== HSP27 pull-down from mitochondria of human PLB-985 myeloid cells ==

PLB-985 is a human myeloid leukemia cell line used to model neutrophil differentiation. HSP27 (HSPB1) is a small heat shock protein that keeps partly unfolded proteins from aggregating, and its phosphorylation shifts it from large oligomers to smaller, soluble forms. Mitochondria were isolated from these cells, HSP27 was immunoprecipitated, and the captured proteins were compared with a control pull-down without the bait. The study links HSP27 to HAX1 and CLPB, two mitochondrial proteins whose loss causes congenital neutropenia.

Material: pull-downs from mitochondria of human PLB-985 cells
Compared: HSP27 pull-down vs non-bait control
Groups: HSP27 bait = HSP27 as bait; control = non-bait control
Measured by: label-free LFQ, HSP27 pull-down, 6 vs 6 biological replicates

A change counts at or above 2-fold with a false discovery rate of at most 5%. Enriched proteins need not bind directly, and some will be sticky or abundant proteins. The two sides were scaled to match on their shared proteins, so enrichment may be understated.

Of 384 proteins compared, 21 were enriched.

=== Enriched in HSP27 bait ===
HSPB1 [3900-fold, 6/6 agree]
HSPE1 [5.9-fold, 2/2 agree]
HSPA1A/HSPA1B [4.4-fold, 6/6 agree]
HSPA9 [4.2-fold, 6/6 agree]
HSPA5 [4-fold, 6/6 agree]
EMD [3.7-fold, 6/6 agree]
HSPA8 [3.7-fold, 6/6 agree]
HSPD1 [3.7-fold, 6/6 agree]
PRDX3 [3.4-fold, 6/6 agree]
TUBA1B/TUBA1C/TUBA1A/… [3.1-fold, 6/6 agree]
PDIA4 [2.5-fold, 5/5 agree]
COX4I1 [2.5-fold, 6/6 agree]
ATP5PB [2.3-fold, 6/6 agree]
MAP1B [2.2-fold, 6/6 agree]
DYNLL1/DYNLL2 [2.2-fold, 5/5 agree]
HDHD5 [2.1-fold, 6/6 agree]
ATP5F1C [2-fold, 6/6 agree]
VIM [2-fold, 6/6 agree]

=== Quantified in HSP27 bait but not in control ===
BAG3 [6/6 replicates]
EPB41L2 [6/6 replicates]
CALU [5/6 replicates]

Many proteins co-enriched with HSP27 are chaperones: cytosolic HSP70s (HSPA1A, HSPA8), mitochondrial HSP70 (HSPA9), the mitochondrial HSP60/HSP10 chaperonin, and BAG3, a co-chaperone that bridges small heat shock proteins to HSP70. ER proteins such as BiP, PDIA4 and calumenin also appear, so the mitochondrial preparation was not free of other membranes. The six pull-downs per group come from two independent biological experiments, so they are not six independent replicates.